Probable ubiquitin carboxyl-terminal hydrolase MINDY-4 (Mindy4) in Mus musculus

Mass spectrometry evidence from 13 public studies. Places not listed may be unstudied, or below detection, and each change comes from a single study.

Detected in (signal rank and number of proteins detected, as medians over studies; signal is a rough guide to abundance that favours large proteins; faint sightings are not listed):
• round spermatids | #2700 of 6100 (2 studies, 1800 to 3500)
• muscle stem cells | #3600 of 6900 (1 study)
• brain endothelial cells | #3900 of 7200 (1 study)
• testis | #3800 of 6800 (2 studies, 3500 to 4200)
• embryonic fibroblasts | #5000 of 9000 (1 study)
• spermatogonia | #4800 of 7300 (1 study)
• podocytes | #5000 of 7400 (1 study)
• lung | #6400 of 9700 (1 study)

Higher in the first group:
• early pachytene vs zygotene spermatocytes [sorted male germ cells from mouse testis]: 2.4-fold (n=3)

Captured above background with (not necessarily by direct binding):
• Homer1 intrabody-TurboID vs control TurboID [biotinylated proteins captured from hippocampal CA1 pyramidal neurons of mice]: quantified only in Homer1-TurboID (n=4)

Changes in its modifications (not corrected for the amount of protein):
• S123 phosphorylation (Q3UQI9): 32 °C vs 37 °C, both in 350 mOsm/l medium [quiescent primary lung fibroblasts from mice, grown to confluence in culture]: 1.3-fold higher (n=2)
• S143 phosphorylation (Q3UQI9): antimycin A vs untreated, both unstimulated [mouse 3T3-L1 adipocytes differentiated in culture]: 1.8-fold lower (n=4)
• S143 phosphorylation (Q3UQI9): day 3 vs day 1 after plating, Erk1 R84S [mouse NIH3T3 cell clones stably expressing human Erk1]: 3.5-fold higher (n=3)